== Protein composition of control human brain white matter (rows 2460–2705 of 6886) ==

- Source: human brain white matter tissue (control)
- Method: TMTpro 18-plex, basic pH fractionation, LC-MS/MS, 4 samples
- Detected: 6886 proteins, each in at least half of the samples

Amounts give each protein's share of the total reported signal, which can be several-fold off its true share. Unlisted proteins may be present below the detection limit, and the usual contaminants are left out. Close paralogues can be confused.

2460. Adenomatous polyposis coli protein (APC) [80 ppm]
2461. ADP-ribosylation factor-like protein 6 (ARL6) [80 ppm]
2462. Cytosolic carboxypeptidase 1 (AGTPBP1) [80 ppm]
2463. Wolframin (WFS1) [80 ppm]
2464. Retinol dehydrogenase 14 (RDH14) [80 ppm]
2465. FACT complex subunit SPT16 (SUPT16H) [80 ppm]
2466. Nucleolar protein 58 (NOP58) [80 ppm]
2467. Ras-related protein Rap-2b (RAP2B) [80 ppm]
2468. Cystatin-C (CST3) [80 ppm]
2469. Small ribosomal subunit protein eS6 (RPS6) [80 ppm]
2470. S-methyl-5'-thioadenosine phosphorylase (MTAP) [79 ppm]
2471. U2 small nuclear ribonucleoprotein A' (SNRPA1) [79 ppm]
2472. Catenin alpha-3 (CTNNA3) [79 ppm]
2473. Desmin (DES) [79 ppm]
2474. Acyl-protein thioesterase 2 (LYPLA2) [79 ppm]
2475. Protein HTATIP2 (HTATIP2) [79 ppm]
2476. LIM and senescent cell antigen-like-containing domain protein 1 (LIMS1) [79 ppm]
2477. Methyltransferase-like 26 (METTL26) [79 ppm]
2478. RNA-binding protein 14 (RBM14) [79 ppm]
2479. Polyadenylate-binding protein-interacting protein 1 (PAIP1) [79 ppm]
2480. T-lymphoma invasion and metastasis-inducing protein 2 (TIAM2) [79 ppm]
2481. Queuine tRNA-ribosyltransferase catalytic subunit 1 (QTRT1) [79 ppm]
2482. Synaptotagmin XVII (SYT17) [79 ppm]
2483. Signal transducer and activator of transcription 3 (STAT3) [79 ppm]
2484. F-actin-uncapping protein LRRC16A (CARMIL1) [79 ppm]
2485. NADH dehydrogenase [ubiquinone] 1 subunit C2 (NDUFC2) [79 ppm]
2486. Ankyrin repeat and IBR domain-containing protein 1 (ANKIB1) [79 ppm]
2487. Pyridoxal 5'-phosphate synthase (PNPO) [79 ppm]
2488. Protein pelota homolog (PELO) [79 ppm]
2489. Serine/threonine-protein phosphatase 6 regulatory subunit 3 (PPP6R3) [79 ppm]
2490. Intersectin-2 (ITSN2) [79 ppm]
2491. Small ribosomal subunit protein mS39 (PTCD3) [78 ppm]
2492. Paraoxonase 2, isoform CRA_a (PON2) [78 ppm]
2493. Protein O-mannose kinase (POMK) [78 ppm]
2494. Coronin (CORO7-PAM16) [78 ppm]
2495. Transforming growth factor-beta receptor-associated protein 1 (TGFBRAP1) [78 ppm]
2496. eIF5-mimic protein 1 (BZW2) [78 ppm]
2497. DEK oncogene (DNA binding), isoform CRA_b (DEK) [78 ppm]
2498. Plasma protease C1 inhibitor (SERPING1) [78 ppm]
2499. Adenosine 5'-monophosphoramidase HINT3 (HINT3) [78 ppm]
2500. Elongin-C (ELOC) [78 ppm]
2501. Lymphocyte antigen 6H (LY6H) [78 ppm]
2502. Dual specificity calcium/calmodulin-dependent 3',5'-cyclic nucleotide phosphodiesterase 1C (PDE1C) [78 ppm]
2503. CAAX prenyl protease 1 homolog (ZMPSTE24) [78 ppm]
2504. Farnesyl pyrophosphate synthase (FDPS) [78 ppm]
2505. Importin subunit alpha-4 (KPNA3) [78 ppm]
2506. Syntaxin-18 (STX18) [78 ppm]
2507. Trans-3-hydroxy-L-proline dehydratase (L3HYPDH) [78 ppm]
2508. Diacylglycerol kinase theta (DGKQ) [78 ppm]
2509. Endoplasmic reticulum resident protein 44 (ERP44) [78 ppm]
2510. Alpha-aminoadipic semialdehyde synthase, mitochondrial (AASS) [78 ppm]
2511. LIM domain kinase 1 (LIMK1) [77 ppm]
2512. Sphingomyelin phosphodiesterase (SMPD1) [77 ppm]
2513. Thioredoxin domain-containing protein 12 (TXNDC12) [77 ppm]
2514. Uroporphyrinogen decarboxylase (UROD) [77 ppm]
2515. SEC23-interacting protein (SEC23IP) [77 ppm]
2516. Ephexin-1 (NGEF) [77 ppm]
2517. Diablo IAP-binding mitochondrial protein (DIABLO) [77 ppm]
2518. Glutathione hydrolase 7 (GGT7) [77 ppm]
2519. Transmembrane emp24 domain-containing protein 2 (TMED2) [77 ppm]
2520. Ubiquitin-like-conjugating enzyme ATG3 (ATG3) [77 ppm]
2521. Glycogen phosphorylase, liver form (PYGL) [77 ppm]
2522. Protein kinase C and casein kinase substrate in neurons protein 3 (PACSIN3) [77 ppm]
2523. Cyclin-dependent kinase-like 5 (CDKL5) [77 ppm]
2524. Nuclear cap-binding protein subunit 1 (NCBP1) [77 ppm]
2525. Transportin-3 (TNPO3) [77 ppm]
2526. Cleavage and polyadenylation specificity factor subunit 5 (NUDT21) [77 ppm]
2527. Eukaryotic translation initiation factor 3 subunit F (EIF3F) [77 ppm]
2528. Peptidyl-prolyl cis-trans isomerase FKBP1A (FKBP1A) [77 ppm]
2529. Cytochrome b-c1 complex subunit 8 (UQCRQ) [77 ppm]
2530. Serpin B9 (SERPINB9) [77 ppm]
2531. C2 domain-containing protein 2 (C2CD2) [77 ppm]
2532. Ran-specific GTPase-activating protein (RANBP1) [77 ppm]
2533. 3',5'-cyclic-AMP phosphodiesterase 4D (PDE4D) [77 ppm]
2534. Phosphatidylinositol 3,4,5-trisphosphate 3-phosphatase and dual-specificity protein phosphatase PTEN (PTEN) [77 ppm]
2535. Mitochondrial disaggregase (CLPB) [77 ppm]
2536. Scinderin (SCIN) [77 ppm]
2537. 26S proteasome non-ATPase regulatory subunit 7 (PSMD7) [76 ppm]
2538. U6 snRNA-associated Sm-like protein LSm2 (LSM2) [76 ppm]
2539. Inosine triphosphate pyrophosphatase (ITPA) [76 ppm]
2540. Nischarin (NISCH) [76 ppm]
2541. Voltage-dependent P/Q-type calcium channel subunit alpha (CACNA1A) [76 ppm]
2542. Calcium-binding and coiled-coil domain-containing protein 1 (CALCOCO1) [76 ppm]
2543. 40S ribosomal protein S16 (RPS16) [76 ppm]
2544. Ras-related protein Rab-22A (RAB22A) [76 ppm]
2545. E3 ubiquitin-protein ligase TRIP12 (TRIP12) [76 ppm]
2546. Cytokine-like nuclear factor N-PAC (GLYR1) [76 ppm]
2547. Vacuolar protein sorting-associated protein 18 homolog (VPS18) [76 ppm]
2548. Potassium/sodium hyperpolarization-activated cyclic nucleotide-gated channel 2 (HCN2) [76 ppm]
2549. Sodium channel protein type 1 subunit alpha (SCN1A) [76 ppm]
2550. Coiled-coil and C2 domain-containing protein 1B (CC2D1B) [76 ppm]
2551. Leucine zipper transcription factor-like protein 1 (LZTFL1) [76 ppm]
2552. Ubiquitin domain-containing protein UBFD1 (UBFD1) [76 ppm]
2553. Small ribosomal subunit protein uS8 (RPS15A) [76 ppm]
2554. AMP deaminase 3 (AMPD3) [76 ppm]
2555. Tubulin-specific chaperone A (TBCA) [76 ppm]
2556. Sphingosine-1-phosphate lyase 1 (SGPL1) [76 ppm]
2557. cGMP-dependent protein kinase 1 (PRKG1) [76 ppm]
2558. Ubiquitin carboxyl-terminal hydrolase 31 (USP31) [76 ppm]
2559. Ras GTPase-activating protein-binding protein 2 (G3BP2) [76 ppm]
2560. Large ribosomal subunit protein eL27 (RPL27) [76 ppm]
2561. Required for meiotic nuclear division protein 1 homolog (RMND1) [76 ppm]
2562. Constitutive coactivator of PPAR-gamma-like protein 2 (FAM120C) [76 ppm]
2563. Serine protease HTRA1 (HTRA1) [76 ppm]
2564. Arfaptin-1 (ARFIP1) [76 ppm]
2565. Transmembrane protein 43 (TMEM43) [75 ppm]
2566. Rho GTPase-activating protein 23 (ARHGAP23) [75 ppm]
2567. DnaJ homolog subfamily B member 6 (DNAJB6) [75 ppm]
2568. Pericentriolar material 1 protein (PCM1) [75 ppm]
2569. Neuroserpin (SERPINI1) [75 ppm]
2570. Calcium-independent phospholipase A2-gamma (PNPLA8) [75 ppm]
2571. TBC1 domain family member 4 (TBC1D4) [75 ppm]
2572. Dolichyl-diphosphooligosaccharide--protein glycosyltransferase subunit STT3A (STT3A) [75 ppm]
2573. 1,4-alpha-glucan-branching enzyme (GBE1) [75 ppm]
2574. Tyrosine-protein kinase (YES1) [75 ppm]
2575. Splicing factor 3B subunit 2 (SF3B2) [75 ppm]
2576. Ras-related protein Rab-27B (RAB27B) [75 ppm]
2577. Leucine-rich repeat-containing protein 4B (LRRC4B) [75 ppm]
2578. Glutathione S-transferase Mu 5 (GSTM5) [75 ppm]
2579. Phospholipid phosphatase 3 (PLPP3) [75 ppm]
2580. Beta-centractin (ACTR1B) [75 ppm]
2581. N-acyl-phosphatidylethanolamine-hydrolyzing phospholipase D (NAPEPLD) [75 ppm]
2582. Exopolyphosphatase PRUNE1 (PRUNE1) [74 ppm]
2583. NAD(P)H dehydrogenase [quinone] 1 (NQO1) [74 ppm]
2584. Proline-rich protein 36 (PRR36) [74 ppm]
2585. Cold-inducible RNA-binding protein (CIRBP) [74 ppm]
2586. Pleckstrin homology domain-containing family A member 2 (PLEKHA2) [74 ppm]
2587. Succinate dehydrogenase cytochrome b560 subunit, mitochondrial (SDHC) [74 ppm]
2588. Disheveled-associated activator of morphogenesis 1 (DAAM1) [74 ppm]
2589. Transmembrane emp24 domain-containing protein 4 (TMED4) [74 ppm]
2590. Hepatoma-derived growth factor (HDGF) [74 ppm]
2591. Poly(rC)-binding protein 4 (PCBP4) [74 ppm]
2592. Secretory carrier-associated membrane protein 5 (SCAMP5) [74 ppm]
2593. DNA fragmentation factor subunit alpha (DFFA) [74 ppm]
2594. 60S ribosomal protein L19 (RPL19) [74 ppm]
2595. TIP41-like protein (TIPRL) [74 ppm]
2596. Pseudouridine-5'-phosphatase (PUDP) [74 ppm]
2597. 5'-3' exonuclease PLD3 (PLD3) [74 ppm]
2598. Ubiquinone biosynthesis monooxygenase COQ6, mitochondrial (COQ6) [74 ppm]
2599. L-aminoadipate-semialdehyde dehydrogenase-phosphopantetheinyl transferase (AASDHPPT) [74 ppm]
2600. GRB10-interacting GYF protein 2 (GIGYF2) [74 ppm]
2601. C4b-binding protein alpha chain (C4BPA) [74 ppm]
2602. Glycine cleavage system H protein, mitochondrial (GCSH) [74 ppm]
2603. Galactokinase (GALK1) [74 ppm]
2604. Prostamide/prostaglandin F synthase (PRXL2B) [74 ppm]
2605. Junctional adhesion molecule B (JAM2) [74 ppm]
2606. Protein S100-A13 (S100A13) [74 ppm]
2607. NHL repeat-containing protein 2 (NHLRC2) [74 ppm]
2608. Cytospin-B (SPECC1) [74 ppm]
2609. Netrin-G1 (NTNG1) [73 ppm]
2610. COMM domain-containing protein 4 (COMMD4) [73 ppm]
2611. Proline-rich transmembrane protein 2 (PRRT2) [73 ppm]
2612. Ubiquinone biosynthesis protein COQ9, mitochondrial (COQ9) [73 ppm]
2613. Protein FAM3C (FAM3C) [73 ppm]
2614. Transformer-2 protein homolog alpha (TRA2A) [73 ppm]
2615. STIM1L (STIM1) [73 ppm]
2616. ATP synthase subunit s, mitochondrial (DMAC2L) [73 ppm]
2617. Acyl-coenzyme A thioesterase 8 (ACOT8) [73 ppm]
2618. TBC1 domain family member 23 (TBC1D23) [73 ppm]
2619. Serine/threonine-protein kinase SMG1 (SMG1) [73 ppm]
2620. Syntaxin-5 (STX5) [73 ppm]
2621. 2',5'-phosphodiesterase 12 (PDE12) [73 ppm]
2622. Sorting nexin-4 (SNX4) [73 ppm]
2623. Peptidyl-glycine alpha-amidating monooxygenase (PAM) [73 ppm]
2624. Eukaryotic translation initiation factor 1A, X-chromosomal (EIF1AX) [73 ppm]
2625. Bifunctional 3'-phosphoadenosine 5'-phosphosulfate synthase 1 (PAPSS1) [73 ppm]
2626. Opioid growth factor receptor (OGFR) [72 ppm]
2627. Peflin (PEF1) [72 ppm]
2628. Claudin domain-containing protein 1 (CLDND1) [72 ppm]
2629. A-kinase anchor protein 9 (AKAP9) [72 ppm]
2630. Prenylcysteine oxidase 1-like (PCYOX1L) [72 ppm]
2631. Thymidine kinase 2, mitochondrial (TK2) [72 ppm]
2632. Serum amyloid A-1 protein (SAA1) [72 ppm]
2633. Coiled-coil domain-containing protein 177 (CCDC177) [72 ppm]
2634. Asparaginyl-tRNA synthetase (NARS2) [72 ppm]
2635. Cell surface glycoprotein MUC18 (MCAM) [72 ppm]
2636. Protein kinase C delta type (PRKCD) [72 ppm]
2637. Serine/arginine-rich splicing factor 9 (SRSF9) [72 ppm]
2638. WD repeat-containing protein 11 (WDR11) [72 ppm]
2639. Armadillo repeat protein deleted in velo-cardio-facial syndrome (ARVCF) [72 ppm]
2640. Inositol-trisphosphate 3-kinase B (ITPKB) [72 ppm]
2641. Rho-associated protein kinase 1 (ROCK1) [72 ppm]
2642. Cytosolic purine 5'-nucleotidase (NT5C2) [72 ppm]
2643. Diacylglycerol kinase alpha (DGKA) [72 ppm]
2644. SPRY domain-containing protein 4 (SPRYD4) [72 ppm]
2645. Methylmalonic aciduria type A protein, mitochondrial (MMAA) [72 ppm]
2646. Metallothionein-3 (MT3) [72 ppm]
2647. Amine oxidase [copper-containing] 3 (AOC3) [72 ppm]
2648. Tyrosine-protein phosphatase non-receptor type 1 (PTPN1) [72 ppm]
2649. Arginyl-tRNA--protein transferase 1 (ATE1) [71 ppm]
2650. Immunoglobulin lambda constant 2 (IGLC2) [71 ppm]
2651. Calmodulin-regulated spectrin-associated protein 1 (CAMSAP1) [71 ppm]
2652. Beta-catenin-like protein 1 (CTNNBL1) [71 ppm]
2653. E3 ubiquitin-protein ligase HACE1 (HACE1) [71 ppm]
2654. 1-acyl-sn-glycerol-3-phosphate acyltransferase epsilon (AGPAT5) [71 ppm]
2655. TBC1 domain family member 15 (TBC1D15) [71 ppm]
2656. Ras-related protein Rab-23 (RAB23) [71 ppm]
2657. Phosphatidylinositol 4-phosphate 3-kinase C2 domain-containing subunit alpha (PIK3C2A) [71 ppm]
2658. RNA-binding protein 4 (RBM4) [71 ppm]
2659. Mini-chromosome maintenance complex-binding protein (MCMBP) [71 ppm]
2660. Complement C5 (C5) [71 ppm]
2661. Stromal membrane-associated protein 2 (SMAP2) [71 ppm]
2662. DnaJ homolog subfamily C member 10 (DNAJC10) [71 ppm]
2663. Pleckstrin homology domain-containing family A member 6 (PLEKHA6) [71 ppm]
2664. RNA-binding protein 12 (RBM12) [71 ppm]
2665. Ribosomal protein S6 kinase alpha-5 (RPS6KA5) [71 ppm]
2666. Protein-tyrosine-phosphatase (PTPN5) [71 ppm]
2667. Peroxin-19 (PEX19) [71 ppm]
2668. Serine hydrolase BPHL (BPHL) [71 ppm]
2669. Thioredoxin domain-containing protein 17 (TXNDC17) [71 ppm]
2670. Serine/threonine-protein kinase BRSK1 (BRSK1) [71 ppm]
2671. Carboxypeptidase Q (CPQ) [71 ppm]
2672. Serine/threonine-protein kinase TBK1 (TBK1) [70 ppm]
2673. Vacuolar protein sorting-associated protein 4B (VPS4B) [70 ppm]
2674. Beta-1,3-glucosyltransferase (B3GLCT) [70 ppm]
2675. Tyrosine-protein phosphatase non-receptor type 9 (PTPN9) [70 ppm]
2676. RNA-binding protein 8A (RBM8A) [70 ppm]
2677. Ras-specific guanine nucleotide-releasing factor 1 (RASGRF1) [70 ppm]
2678. Transcriptional regulator protein Pur-beta (PURB) [70 ppm]
2679. Proteasome subunit beta type-6 (PSMB6) [70 ppm]
2680. Protein FAM131B (FAM131B) [70 ppm]
2681. Protein FAM81A (FAM81A) [70 ppm]
2682. Cation-dependent mannose-6-phosphate receptor (M6PR) [70 ppm]
2683. Translation initiation factor eIF2B subunit gamma (EIF2B3) [70 ppm]
2684. Zinc finger FYVE domain-containing protein 16 (ZFYVE16) [70 ppm]
2685. Asparagine synthetase [glutamine-hydrolyzing] (ASNS) [70 ppm]
2686. Anoctamin-10 (ANO10) [70 ppm]
2687. Serine/threonine-protein kinase LMTK3 (LMTK3) [70 ppm]
2688. N-alpha-acetyltransferase 35, NatC auxiliary subunit (NAA35) [70 ppm]
2689. Integral membrane protein 2B (ITM2B) [70 ppm]
2690. Adenylate cyclase type 2 (ADCY2) [70 ppm]
2691. Eukaryotic translation initiation factor 1 (EIF1) [70 ppm]
2692. Amyloid-beta A4 precursor protein-binding family A member 2 (APBA2) [70 ppm]
2693. Glutaredoxin-related protein 5, mitochondrial (GLRX5) [70 ppm]
2694. mRNA cap guanine-N(7) methyltransferase (RNMT) [69 ppm]
2695. Phosphorylase b kinase regulatory subunit (PHKA1) [69 ppm]
2696. Pyrroline-5-carboxylate reductase 3 (PYCR3) [69 ppm]
2697. Mitochondrial adenyl nucleotide antiporter SLC25A24 (SLC25A24) [69 ppm]
2698. Ras-related protein Rab-9B (RAB9B) [69 ppm]
2699. WD repeat domain phosphoinositide-interacting protein 2 (WIPI2) [69 ppm]
2700. Mitochondrial thiamine pyrophosphate carrier (SLC25A19) [69 ppm]
2701. Chromobox protein homolog 1 (CBX1) [69 ppm]
2702. ATP synthase subunit epsilon-like protein, mitochondrial (ATP5F1EP2) [69 ppm]
2703. Multivesicular body subunit 12B (MVB12B) [69 ppm]
2704. Metabotropic glutamate receptor 7 (GRM7) [69 ppm]
2705. Mitochondrial import inner membrane translocase subunit TIM50 (TIMM50) [69 ppm]